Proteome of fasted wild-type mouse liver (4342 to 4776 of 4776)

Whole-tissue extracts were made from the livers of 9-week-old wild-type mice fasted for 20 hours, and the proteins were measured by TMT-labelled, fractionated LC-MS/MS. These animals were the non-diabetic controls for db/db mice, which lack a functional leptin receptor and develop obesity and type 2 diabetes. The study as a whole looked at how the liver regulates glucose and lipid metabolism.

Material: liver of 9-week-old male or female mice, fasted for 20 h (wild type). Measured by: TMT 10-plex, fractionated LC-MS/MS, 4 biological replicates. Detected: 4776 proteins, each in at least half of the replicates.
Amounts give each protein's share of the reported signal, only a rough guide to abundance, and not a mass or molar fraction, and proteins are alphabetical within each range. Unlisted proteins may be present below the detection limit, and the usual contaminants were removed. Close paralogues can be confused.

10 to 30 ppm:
symbol,accession,name
Acnat1,A2AKK5,Acyl-coenzyme A amino acid N-acyltransferase 1
Adar,Q99MU3,Double-stranded RNA-specific adenosine deaminase
Akt1s1,Q9D1F4,Proline-rich AKT1 substrate 1
Alyref2,Q9JJW6,Aly/REF export factor 2
Apba3,O88888,Amyloid-beta A4 precursor protein-binding family A member 3
Apcs,P12246,Serum amyloid P-component
Aqp4,P55088,Aquaporin-4
Arhgef18,Q6P9R4,Rho guanine nucleotide exchange factor 18
Armc6,Q8BNU0,Armadillo repeat-containing protein 6
Ash2l,Q91X20,Set1/Ash2 histone methyltransferase complex subunit ASH2
Atg4b,Q8BGE6,Cysteine protease ATG4B
Atp7b,Q64446,Copper-transporting ATPase 2
Bak1,O08734,Bcl-2 homologous antagonist/killer
Banf1,O54962,Barrier-to-autointegration factor
Bcr,Q6PAJ1,Breakpoint cluster region protein
Bfar,Q8R079,Bifunctional apoptosis regulator
Bpnt2,Q80V26,"Golgi-resident adenosine 3',5'-bisphosphate 3'-phosphatase"
C2,P21180,Complement C2
Camk2g,Q923T9,Calcium/calmodulin-dependent protein kinase type II subunit gamma
Cars2,Q8BYM8,"Probable cysteine--tRNA ligase, mitochondrial"
Ccdc43,Q9CR29,Coiled-coil domain-containing protein 43
Ccdc97,Q9DBT3,Coiled-coil domain-containing protein 97
Ccnt1,Q9QWV9,Cyclin-T1
Cep170b,Q80U49,Centrosomal protein of 170 kDa protein B
Chd1,P40201,Chromodomain-helicase-DNA-binding protein 1
Chmp6,P0C0A3,Charged multivesicular body protein 6
Chrac1,Q9JKP8,Chromatin accessibility complex protein 1
Chuk,Q60680,Inhibitor of nuclear factor kappa-B kinase subunit alpha
Cip2a,Q8BWY9,Protein CIP2A
Cnpy4,Q8BQ47,Protein canopy homolog 4
Col6a5,A6H584,Collagen alpha-5(VI) chain
Coq8b,Q566J8,"Atypical kinase COQ8B, mitochondrial"
Crbn,Q8C7D2,Protein cereblon
Csnk1a1,Q8BK63,Casein kinase I isoform alpha
Ctu2,Q3U308,Cytoplasmic tRNA 2-thiolation protein 2
Cyp20a1,Q8BKE6,Cytochrome P450 20A1
Cyp2j6,O54750,Cytochrome P450 2J6
Cyp39a1,Q9JKJ9,24-hydroxycholesterol 7-alpha-hydroxylase
Cyp4f13,Q99N19,Cytochrome P450 CYP4F13
Dctn5,Q9QZB9,Dynactin subunit 5
Ddx41,Q91VN6,Probable ATP-dependent RNA helicase DDX41
Dennd10,Q9D8N2,DENN domain-containing protein 10
Derl2,Q8BNI4,Derlin-2
Dgat1,Q9Z2A7,Diacylglycerol O-acyltransferase 1
Dhrsx,Q8VBZ0,Polyprenol dehydrogenase
Dhx38,Q80X98,RNA helicase
Dmac2l,Q9CRA7,"ATP synthase subunit s, mitochondrial"
Dnajc30,P59041,"DnaJ homolog subfamily C member 30, mitochondrial"
Dnttip2,Q8R2M2,Deoxynucleotidyltransferase terminal-interacting protein 2
Dock5,B2RY04,Dedicator of cytokinesis protein 5
Dph7,Q9CYU6,Diphthine methyltransferase
Dpp8,Q80YA7,Dipeptidyl peptidase 8
Dysf,Q9ESD7,Dysferlin
Edc3,Q8K2D3,Enhancer of mRNA-decapping protein 3
Edem3,Q2HXL6,ER degradation-enhancing alpha-mannosidase-like protein 3
Elavl4,Q61701,ELAV-like protein 4
Enpp3,Q6DYE8,Ectonucleotide pyrophosphatase/phosphodiesterase family member 3
Entpd2,O55026,Ectonucleoside triphosphate diphosphohydrolase 2
Epb41l4b,Q9JMC8,Band 4.1-like protein 4B
Epm2a,Q9WUA5,Laforin
Ergic2,Q9CR89,Endoplasmic reticulum-Golgi intermediate compartment protein 2
Exoc3l2,D3YUP5,Exocyst complex component 3-like 2
Fastkd5,Q7TMV3,"FAST kinase domain-containing protein 5, mitochondrial"
Fbrsl1,E9Q9T0,Fibrosin-like 1
Fbxo4,Q8CHQ0,F-box only protein 4
Fdx2,Q9CPW2,"Ferredoxin-2, mitochondrial"
Fhod1,Q6P9Q4,FH1/FH2 domain-containing protein 1
Fiz1,Q9WTJ4,Flt3-interacting zinc finger protein 1
Focad,A2AKG8,Focadhesin
Fsip2,A2ARZ3,Fibrous sheath-interacting protein 2
Fto,Q8BGW1,Alpha-ketoglutarate-dependent dioxygenase FTO
Fyb2,A2A995,FYN-binding protein 2
G6pc1,P35576,Glucose-6-phosphatase catalytic subunit 1
Glb1l,Q8VC60,Beta-galactosidase-1-like protein
Glmp,Q9JHJ3,Glycosylated lysosomal membrane protein
Glrx2,Q923X4,"Glutaredoxin-2, mitochondrial"
Gm13697,A2AK42,Predicted gene 13691
Gm2a,Q60648,Ganglioside GM2 activator
Gmfg,Q9ERL7,Glia maturation factor gamma
Gnl3,Q8CI11,Guanine nucleotide-binding protein-like 3
Gpat3,Q8C0N2,Glycerol-3-phosphate acyltransferase 3
Gpat4,Q8K2C8,Glycerol-3-phosphate acyltransferase 4
Gpatch1,Q9DBM1,G patch domain-containing protein 1
Gtf2e2,Q9D902,General transcription factor IIE subunit 2
Gtf3c2,Q8BL74,General transcription factor 3C polypeptide 2
Gtpbp4,Q99ME9,GTP-binding protein 4
Gtpbp6,Q3U6U5,Putative GTP-binding protein 6
Hlcs,Q920N2,Biotin--protein ligase
Ifitm3,Q9CQW9,Interferon-induced transmembrane protein 3
Igkv6-15,A0A140T8M5,Immunoglobulin kappa variable 6-15
Igkv8-24,A0A140T8P5,Immunoglobulin kappa chain variable 8-24
Ilrun,Q3TT38,Protein ILRUN
Ints5,Q8CHT3,Integrator complex subunit 5
Ireb2,Q811J3,Iron-responsive element-binding protein 2
Isoc2b,Q9DCC7,Isochorismatase domain-containing protein 2B
Itfg2,Q91WI7,KICSTOR complex protein ITFG2
Itga6,Q61739,Integrin alpha-6
Kctd12b,Q8C7J6,Potassium channel tetramerisation domain-containing 12b
Kdsr,Q6GV12,3-ketodihydrosphingosine reductase
Kng2,Q6S9I3,HMW kininogen-II
Kptn,Q8VCX6,KICSTOR complex protein kaptin
Lamtor5,Q9D1L9,Ragulator complex protein LAMTOR5
Leng8,Q8CBY3,Leukocyte receptor cluster member 8 homolog
Letmd1,Q924L1,LETM1 domain-containing protein 1
Lipc,P27656,Hepatic triacylglycerol lipase
Lpcat3,Q91V01,Lysophospholipid acyltransferase 5
Lsp1,P19973,Lymphocyte-specific protein 1
Lurap1l,Q8K2P1,Leucine rich adaptor protein 1-like
Magi1,Q6RHR9,"Membrane-associated guanylate kinase, WW and PDZ domain-containing protein 1"
Mak16,Q8BGS0,Protein MAK16 homolog
Mapre2,Q8R001,Microtubule-associated protein RP/EB family member 2
Mbd3,Q9Z2D8,Methyl-CpG-binding domain protein 3
Metap1d,Q9CPW9,"Methionine aminopeptidase 1D, mitochondrial"
Mindy3,Q9CV28,Ubiquitin carboxyl-terminal hydrolase MINDY-3
Mocs2,Q9Z223,Molybdopterin synthase catalytic subunit
Mon1a,Q6PDG8,Vacuolar fusion protein MON1 homolog A
Mpv17,P19258,Mitochondrial inner membrane protein Mpv17
Mrps10,Q80ZK0,Small ribosomal subunit protein uS10m
Mrtfb,P59759,Myocardin-related transcription factor B
Mta3,Q924K8,Metastasis-associated protein MTA3
Mtfmt,Q9D799,"Methionyl-tRNA formyltransferase, mitochondrial"
Mtres1,Q9CQF4,Mitochondrial transcription rescue factor 1
Mup21,Q80YX8,Major urinary protein 21
Myo9b,Q9QY06,Unconventional myosin-IXb
Ncald,Q91X97,Neurocalcin-delta
Ncf1,Q09014,Neutrophil cytosol factor 1
Ndufb2,Q9CPU2,"NADH dehydrogenase [ubiquinone] 1 beta subcomplex subunit 2, mitochondrial"
Nf2,P46662,Merlin
Nfkb1,P25799,Nuclear factor NF-kappa-B p105 subunit
Ngef,Q8CHT1,Ephexin-1
Nifk,Q91VE6,MKI67 FHA domain-interacting nucleolar phosphoprotein
Nol11,Q8BJW5,Nucleolar protein 11
Nudt3,Q9JI46,Diphosphoinositol polyphosphate phosphohydrolase 1
Ovca2,Q9D7E3,Esterase OVCA2
Oxct1,Q9D0K2,"Succinyl-CoA:3-ketoacid coenzyme A transferase 1, mitochondrial"
P01665,P01665,Ig kappa chain V-III region PC 7043
Pank2,Q7M753,"Pantothenate kinase 2, mitochondrial"
Papola,Q61183,Poly(A) polymerase alpha
Pbrm1,Q8BSQ9,Protein polybromo-1
Pex11g,Q6P6M5,Peroxisomal membrane protein 11C
Pfkfb3,A7UAK5,"6-phosphofructo-2-kinase/fructose-2, 6-biphosphatase 3 splice variant 2"
Pi4k2a,Q2TBE6,Phosphatidylinositol 4-kinase type 2-alpha
Pid1,Q3UBG2,"PTB-containing, cubilin and LRP1-interacting protein"
Pls1,Q3V0K9,Plastin-1
Pofut1,Q91ZW2,GDP-fucose protein O-fucosyltransferase 1
Poglut3,G5E897,Protein O-glucosyltransferase 3
Ppp1cc,P63087,Serine/threonine-protein phosphatase PP1-gamma catalytic subunit
Ppp1r3b,Q8C767,Protein phosphatase 1 regulatory subunit 3B
Proc,P33587,Vitamin K-dependent protein C
Prorp,Q8JZY4,Mitochondrial ribonuclease P catalytic subunit
Proser2,Q8C5R2,Proline and serine-rich protein 2
Prps2,Q9CS42,Ribose-phosphate pyrophosphokinase 2
Prpsap2,Q8R574,Phosphoribosyl pyrophosphate synthase-associated protein 2
Ptpn9,O35239,Tyrosine-protein phosphatase non-receptor type 9
Ptpra,P18052,Receptor-type tyrosine-protein phosphatase alpha
Ptprc,P06800,Receptor-type tyrosine-protein phosphatase C
Pyroxd2,Q3U4I7,Pyridine nucleotide-disulfide oxidoreductase domain-containing protein 2
Rab12,P35283,Ras-related protein Rab-12
Rab23,P35288,Ras-related protein Rab-23
Rad21,Q61550,Double-strand-break repair protein rad21 homolog
Rbbp7,Q60973,Histone-binding protein RBBP7
Rbm42,Q91V81,RNA-binding protein 42
Rbm5,Q91YE7,RNA-binding protein 5
Rc3h2,P0C090,Roquin-2
Rcor1,Q8CFE3,REST corepressor 1
Rhod,P97348,Rho-related GTP-binding protein RhoD
Ric8a,Q3TIR3,Chaperone Ric-8A
Rin3,P59729,Ras and Rab interactor 3
Rnf25,Q9QZR0,E3 ubiquitin-protein ligase RNF25
Rnf40,Q3U319,E3 ubiquitin-protein ligase BRE1B
Rpusd3,Q14AI6,Mitochondrial mRNA pseudouridine synthase Rpusd3
Rusf1,Q91W34,RUS family member 1
Selenot,P62342,Thioredoxin reductase-like selenoprotein T
Serpina10,Q8R121,Protein Z-dependent protease inhibitor
Sfxn3,Q91V61,Sideroflexin-3
Shc1,P98083,SHC-transforming protein 1
Sipa1l1,Q8C0T5,Signal-induced proliferation-associated 1-like protein 1
Slc25a17,O70579,Peroxisomal membrane protein PMP34
Slc38a10,Q5I012,Solute carrier family 38 member 10
Slc9a6,A1L3P4,Sodium/hydrogen exchanger 6
Slco2a1,Q9EPT5,Solute carrier organic anion transporter family member 2A1
Smndc1,Q8BGT7,Survival of motor neuron-related-splicing factor 30
Smoc1,Q8BLY1,SPARC-related modular calcium-binding protein 1
Smyd5,Q3TYX3,Protein-lysine N-trimethyltransferase SMYD5
Snca,O55042,Alpha-synuclein
Snrk,Q8VDU5,SNF-related serine/threonine-protein kinase
Snx33,Q4VAA7,Sorting nexin-33
Spast,Q9QYY8,Spastin
Spats2,Q8K1N4,Spermatogenesis-associated serine-rich protein 2
St3gal1,P54751,"CMP-N-acetylneuraminate-beta-galactosamide-alpha-2,3-sialyltransferase 1"
St6gal1,Q64685,"Beta-galactoside alpha-2,6-sialyltransferase 1"
Stat2,Q9WVL2,Signal transducer and activator of transcription 2
Strip1,Q8C079,Striatin-interacting protein 1
Sult2a2,P50236,Sulfotransferase 2A2
Synj1,Q8CHC4,Synaptojanin-1
Tax1bp3,Q9DBG9,Tax1-binding protein 3
Tbc1d10a,P58802,TBC1 domain family member 10A
Tigar,Q8BZA9,"Fructose-2,6-bisphosphatase TIGAR"
Timm23,Q9WTQ8,Mitochondrial import inner membrane translocase subunit Tim23
Tlk2,O55047,Serine/threonine-protein kinase tousled-like 2
Tmem230,Q8CIB6,Transmembrane protein 230
Tmx3,Q8BXZ1,Protein disulfide-isomerase TMX3
Top3b,Q9Z321,DNA topoisomerase 3-beta-1
Tprg1l,Q9DBS2,Tumor protein p63-regulated gene 1-like protein
Traf2,P39429,TNF receptor-associated factor 2
Trappc10,Q3TLI0,Trafficking protein particle complex subunit 10
Trim65,Q8BFW4,E3 ubiquitin-protein ligase TRIM65
Trmt6,Q8CE96,tRNA (adenine(58)-N(1))-methyltransferase non-catalytic subunit TRM6
Ttn,A2ASS6,Titin
Tubal3,Q3UX10,Tubulin alpha chain-like 3
Txndc9,Q9CQ79,Thioredoxin domain-containing protein 9
Ube2g1,P62254,Ubiquitin-conjugating enzyme E2 G1
Ube2q1,Q7TSS2,Ubiquitin-conjugating enzyme E2 Q1
Usp30,Q3UN04,Ubiquitin carboxyl-terminal hydrolase 30
Usp8,Q80U87,Ubiquitin carboxyl-terminal hydrolase 8
Utp4,Q8R2N2,U3 small nucleolar RNA-associated protein 4 homolog
Vkorc1,Q9CRC0,Vitamin K epoxide reductase complex subunit 1
Vps8,Q0P5W1,Vacuolar protein sorting-associated protein 8 homolog
Wdr36,Q3TAQ9,WD repeat domain 36
Wdr81,Q5ND34,WD repeat-containing protein 81
Wdtc1,Q80ZK9,WD and tetratricopeptide repeats protein 1
Wipf3,P0C7L0,WAS/WASL-interacting protein family member 3
Yipf4,Q8C407,Protein YIPF4
Zc3h13,E9Q784,Zinc finger CCCH domain-containing protein 13
Zfp36l2,P23949,mRNA decay activator protein ZFP36L2
Zfyve21,Q8VCM3,Zinc finger FYVE domain-containing protein 21
Znf622,Q91VY9,Cytoplasmic 60S subunit biogenesis factor ZNF622
Znf76,Q8BMU0,Zinc finger protein 76
Zscan26,Q5RJ54,Zinc finger and SCAN domain-containing protein 26

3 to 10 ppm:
gene,accession,protein name
2210010C04Rik,Q9CPN9,RIKEN cDNA 2210010C04 gene
Abcb1a,P21447,ATP-dependent translocase ABCB1
Abcg5,Q99PE8,ATP-binding cassette sub-family G member 5
Abhd2,Q9QXM0,Monoacylglycerol lipase ABHD2
Abhd5,Q9DBL9,1-acylglycerol-3-phosphate O-acyltransferase ABHD5
Acot11,Q8VHQ9,Acyl-coenzyme A thioesterase 11
Acta2,P62737,"Actin, aortic smooth muscle"
Actbl2,Q8BFZ3,Beta-actin-like protein 2
Adam17,Q9Z0F8,Disintegrin and metalloproteinase domain-containing protein 17
Adcy9,P51830,Adenylate cyclase type 9
Adtrp,Q8C138,Androgen-dependent TFPI-regulating protein
Afg2a,Q3UMC0,ATPase family gene 2 protein homolog A
Ahdc1,Q6PAL7,Transcription factor Gibbin
Akr1c18,Q8K023,Aldo-keto reductase family 1 member C18
Alg2,Q9DBE8,"Alpha-1,3/1,6-mannosyltransferase ALG2"
Apol9a,Q8VDU3,Apol9a protein
Aqr,Q8CFQ3,RNA helicase aquarius
Arhgef10l,A2AWP8,Rho guanine nucleotide exchange factor 10-like protein
Arl6ip1,Q9JKW0,ADP-ribosylation factor-like protein 6-interacting protein 1
AW551984,Q8BGF0,Expressed sequence AW551984
Bicral,Q8CHH5,BRD4-interacting chromatin-remodeling complex-associated protein-like
Bltp3b,A2RSJ4,Bridge-like lipid transfer protein family member 3B
Bmp1,P98063,Bone morphogenetic protein 1
Bri3bp,Q8BXV2,BRI3-binding protein
C1s1,Q8CG14,Complement C1s-1 subcomponent
Ccnt2,Q7TQK0,Cyclin-T2
Cdk16,Q04735,Cyclin-dependent kinase 16
Cdk2,P97377,Cyclin-dependent kinase 2
Cdk4,P30285,Cyclin-dependent kinase 4
Cebpa,P53566,CCAAT/enhancer-binding protein alpha
Cep290,Q6A078,Centrosomal protein of 290 kDa
Ces2f,Q08ED5,Carboxylic ester hydrolase
Chd8,Q09XV5,Chromodomain-helicase-DNA-binding protein 8
Chmp1b2,Q9CQD4,Charged multivesicular body protein 1B2
Chpt1,Q8C025,Cholinephosphotransferase 1
Ckm,P07310,Creatine kinase M-type
Coch,Q62507,Cochlin
Cox7a2l,Q61387,"Cytochrome c oxidase subunit 7A2-like, mitochondrial"
Cpne2,P59108,Copine-2
Creb3l3,Q91XE9,Cyclic AMP-responsive element-binding protein 3-like protein 3
Ctcf,Q61164,Transcriptional repressor CTCF
Cwc27,Q3TKY6,Spliceosome-associated protein CWC27 homolog
Cyp2b13,A6H6J2,Cytochrome P450
Cyp2c69,E9PXC3,"Cytochrome P450, family 2, subfamily c, polypeptide 69"
Cyp3a44,Q9EQW4,Cytochrome P450 3A
Cyp4a12b,A2A974,Cytochrome P450 4A12B
Cyp7a1,Q64505,Cytochrome P450 7A1
Dalrd3,Q6PJN8,DALR anticodon-binding domain-containing protein 3
Dcaf1,Q80TR8,DDB1- and CUL4-associated factor 1
Ddx20,Q9JJY4,Probable ATP-dependent RNA helicase DDX20
Dmap1,Q9JI44,DNA methyltransferase 1-associated protein 1
Dnase2,P56542,Deoxyribonuclease-2-alpha
Dock7,Q8R1A4,Dedicator of cytokinesis protein 7
Dxo,O70348,Decapping and exoribonuclease protein
Ebp,P70245,"3-beta-hydroxysteroid-Delta(8),Delta(7)-isomerase"
Ecsit,Q9QZH6,"Evolutionarily conserved signaling intermediate in Toll pathway, mitochondrial"
Eny2,Q9JIX0,Transcription and mRNA export factor ENY2
Fam210a,Q8BGY7,Protein FAM210A
Fars2,Q99M01,"Phenylalanine--tRNA ligase, mitochondrial"
Fchsd2,Q3USJ8,F-BAR and double SH3 domains protein 2
Fdft1,P53798,Squalene synthase
Flnc,Q8VHX6,Filamin-C
Fndc3b,Q6NWW9,Fibronectin type III domain-containing protein 3B
Gbp3,Q61107,Guanylate-binding protein 3
Gbp6,A0A0G2JDV3,Guanylate-binding protein 6
Gga1,Q8R0H9,ADP-ribosylation factor-binding protein GGA1
Gid8,Q9D7M1,Glucose-induced degradation protein 8 homolog
Gigyf1,Q99MR1,GRB10-interacting GYF protein 1
Git2,Q9JLQ2,ARF GTPase-activating protein GIT2
Gls,D3Z7P3,"Glutaminase kidney isoform, mitochondrial"
Gm11639,A0A1D5RLM8,Predicted gene 11639
Gm4756,A0A140LIS8,Predicted gene 4756
Gm7298,A0A0N4SVU1,Predicted gene 7298
Gmpr,Q9DCZ1,GMP reductase 1
Gnal,Q8CGK7,Guanine nucleotide-binding protein G(olf) subunit alpha
Gnpda2,Q9CRC9,Glucosamine-6-phosphate deaminase 2
H2-Q2,Q4KN81,"Histocompatibility 2, Q region locus 2"
Hdac4,Q6NZM9,Histone deacetylase 4
Hectd4,E9Q2E4,HECT domain E3 ubiquitin protein ligase 4
Hmgb3,O54879,High mobility group protein B3
Hspa12a,Q8K0U4,Heat shock 70 kDa protein 12A
Igf1,P05017,Insulin-like growth factor 1
Igkv8-28,A0A075B5N3,Immunoglobulin kappa variable 8-28
Inppl1,Q6P549,"Phosphatidylinositol 3,4,5-trisphosphate 5-phosphatase 2"
Kdm3b,Q6ZPY7,Lysine-specific demethylase 3B
Lama5,Q61001,Laminin subunit alpha-5
Lbp,Q61805,Lipopolysaccharide-binding protein
Limd1,Q9QXD8,LIM domain-containing protein 1
Loxl4,Q924C6,Lysyl oxidase homolog 4
Lrp6,O88572,Low-density lipoprotein receptor-related protein 6
Map3k20,Q9ESL4,Mitogen-activated protein kinase kinase kinase 20
Mapk13,Q9Z1B7,Mitogen-activated protein kinase 13
Marchf8,Q9DBD2,E3 ubiquitin-protein ligase MARCHF8
Mblac2,Q8BL86,Acyl-coenzyme A thioesterase MBLAC2
Meaf6,Q2VPQ9,Chromatin modification-related protein MEAF6
Mfsd1,Q9DC37,Lysosomal dipeptide transporter MFSD1
Mical3,Q8CJ19,[F-actin]-monooxygenase MICAL3
Mlf2,Q99KX1,Myeloid leukemia factor 2
Mpv17l2,Q8VIK2,Mpv17-like protein 2
Mre11,Q61216,Double-strand break repair protein MRE11
Naa12,Q9CQX6,N-terminal amino-acid N(alpha)-acetyltransferase NatA
Nat8,Q9JIY7,N-acetyltransferase 8
Nat8f5,Q9QXS8,Probable N-acetyltransferase family 8 member 5
Nbr1,P97432,Next to BRCA1 gene 1 protein
Nfatc3,P97305,"Nuclear factor of activated T-cells, cytoplasmic 3"
Nfib,P97863,Nuclear factor 1 B-type
Nfix,P70257,Nuclear factor 1 X-type
Nme6,O88425,Nucleoside diphosphate kinase 6
Nos1ap,Q9D3A8,Carboxyl-terminal PDZ ligand of neuronal nitric oxide synthase protein
Nsrp1,Q5NCR9,Nuclear speckle splicing regulatory protein 1
Paf1,Q8K2T8,RNA polymerase II-associated factor 1 homolog
Pals1,Q9JLB2,Protein PALS1
Parp10,Q8CIE4,Protein mono-ADP-ribosyltransferase PARP10
Pcif1,P59114,mRNA (2'-O-methyladenosine-N(6)-)-methyltransferase
Pck2,Q8BH04,"Phosphoenolpyruvate carboxykinase [GTP], mitochondrial"
Pdlim2,Q8R1G6,PDZ and LIM domain protein 2
Pex10,B1AUE5,Peroxisome biogenesis factor 10
Pgm5,Q8BZF8,Phosphoglucomutase-like protein 5
Pja2,Q80U04,E3 ubiquitin-protein ligase Praja-2
Ppp2r1b,Q7TNP2,Serine/threonine-protein phosphatase 2A 65 kDa regulatory subunit A beta isoform
Psmg4,P0C7N9,Proteasome assembly chaperone 4
Ptbp2,Q91Z31,Polypyrimidine tract-binding protein 2
Ptk2b,Q9QVP9,Protein-tyrosine kinase 2-beta
Pwp1,Q99LL5,Periodic tryptophan protein 1 homolog
Rab43,Q8CG50,Ras-related protein Rab-43
Rab8b,P61028,Ras-related protein Rab-8B
Rabl6,Q5U3K5,Rab-like protein 6
Rc3h1,Q4VGL6,Roquin-1
Rcc1l,Q9CYF5,RCC1-like G exchanging factor-like protein
Reps2,Q80XA6,RalBP1-associated Eps domain-containing protein 2
Rmnd1,Q8CI78,Required for meiotic nuclear division protein 1 homolog
Rps6kb1,Q8BSK8,Ribosomal protein S6 kinase beta-1
Scamp2,Q9ERN0,Secretory carrier-associated membrane protein 2
Sik3,Q6P4S6,Serine/threonine-protein kinase SIK3
Sil1,Q9EPK6,Nucleotide exchange factor SIL1
Slc35d1,A2AKQ0,Nucleotide sugar transporter SLC35D1
Slc39a11,Q8BWY7,Zinc transporter ZIP11
Slfn5,Q8CBA2,Schlafen family member 5
Smarca4,Q3TKT4,SWI/SNF-related matrix-associated actin-dependent regulator of chromatin subfamily A member 4
Smpd4,Q6ZPR5,Sphingomyelin phosphodiesterase 4
Srbd1,Q497V5,S1 RNA-binding domain-containing protein 1
Srd5a1,Q68FF9,3-oxo-5-alpha-steroid 4-dehydrogenase 1
Stard13,Q923Q2,StAR-related lipid transfer protein 13
Strn4,P58404,Striatin-4
Sun1,Q9D666,SUN domain-containing protein 1
Taok1,Q5F2E8,Serine/threonine-protein kinase TAO1
Tbc1d10b,Q8BHL3,TBC1 domain family member 10B
Tbck,Q8BM85,TBC domain-containing protein kinase-like protein
Tbl1x,Q9QXE7,F-box-like/WD repeat-containing protein TBL1X
Thnsl1,Q8BH55,Threonine synthase-like 1
Thoc6,Q5U4D9,THO complex subunit 6 homolog
Tlcd4,Q8CGF5,TLC domain-containing protein 4
Tmem129,Q8K304,E3 ubiquitin-protein ligase TM129
Tnpo2,Q99LG2,Transportin-2
Trappc11,B2RXC1,Trafficking protein particle complex subunit 11
Trmt10c,Q3UFY8,tRNA methyltransferase 10 homolog C
Trmt61a,Q80XC2,tRNA (adenine(58)-N(1))-methyltransferase catalytic subunit TRMT61A
Tsc22d4,Q9EQN3,TSC22 domain family protein 4
Tubb3,Q9ERD7,Tubulin beta-3 chain
Tyw1,Q8BJM7,S-adenosyl-L-methionine-dependent tRNA 4-demethylwyosine synthase TYW1
Ube2d2,P62838,Ubiquitin-conjugating enzyme E2 D2
Ubqln2,Q9QZM0,Ubiquilin-2
Ubqln4,Q99NB8,Ubiquilin-4
Ugt1a6,Q64435,UDP-glucuronosyltransferase 1A6
Uros,P51163,Uroporphyrinogen-III synthase
Usp9y,F8VPU6,Ubiquitin carboxyl-terminal hydrolase 9Y
Utp14a,Q640M1,U3 small nucleolar RNA-associated protein 14 homolog A
Vamp2,P63044,Vesicle-associated membrane protein 2
Vps4a,Q8VEJ9,Vacuolar protein sorting-associated protein 4A
Wdr45b,Q9CR39,WD repeat domain phosphoinositide-interacting protein 3
Wdr74,Q8VCG3,WD repeat-containing protein 74
Whamm,Q571B6,"WASP homolog-associated protein with actin, membranes and microtubules"
Wiz,O88286,Protein Wiz
Wwox,Q91WL8,WW domain-containing oxidoreductase
Wwp2,Q9DBH0,NEDD4-like E3 ubiquitin-protein ligase WWP2
Zbtb7b,Q64321,Zinc finger and BTB domain-containing protein 7B
Znf629,Q6A085,Zinc finger protein 629
Zswim8,Q3UHH1,Zinc finger SWIM domain-containing protein 8

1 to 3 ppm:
gene name,accession,name
Acvr2a,P27038,Activin receptor type-2A
Arhgef26,D3YYY8,Rho guanine nucleotide exchange factor (GEF) 26
B4galt5,Q9JMK0,"Beta-1,4-galactosyltransferase 5"
Cdk18,Q04899,Cyclin-dependent kinase 18
Cyp2c38,P56655,Cytochrome P450 2C38
Gbp1,Q01514,Guanylate-binding protein 1
Gmds,Q8K0C9,"GDP-mannose 4,6 dehydratase"
Gnl3l,Q6PGG6,Guanine nucleotide-binding protein-like 3-like protein
Gpatch8,A2A6A1,G patch domain-containing protein 8
Gstp3,F6RWR5,Glutathione S-transferase
H2ac21,Q64522,Histone H2A type 2-B
Kif16b,B1AVY7,Kinesin-like protein KIF16B
Kif7,B7ZNG0,Kinesin-like protein KIF7
Klf12,O35738,Krueppel-like factor 12
Lifr,P42703,Leukemia inhibitory factor receptor
Nat8b-ps,E0CYC6,N-acetyltransferase 8B
Pdgfra,P26618,Platelet-derived growth factor receptor alpha
Phka1,P18826,"Phosphorylase b kinase regulatory subunit alpha, skeletal muscle isoform"
Pik3r4,Q8VD65,Phosphoinositide 3-kinase regulatory subunit 4
Prkar2b,P31324,cAMP-dependent protein kinase type II-beta regulatory subunit
Rab13,Q9DD03,Ras-related protein Rab-13
Stard4,Q99JV5,StAR-related lipid transfer protein 4
Tmem201,A2A8U2,Transmembrane protein 201
Tmtc3,Q8BRH0,Protein O-mannosyl-transferase TMTC3
Zc3hc1,Q80YV2,Zinc finger C3HC-type protein 1
Znf568,E9PYI1,Zinc finger protein 568

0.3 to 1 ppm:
symbol,accession,description
Cdk12,Q14AX6,Cyclin-dependent kinase 12
Ly6d,P35459,Lymphocyte antigen 6D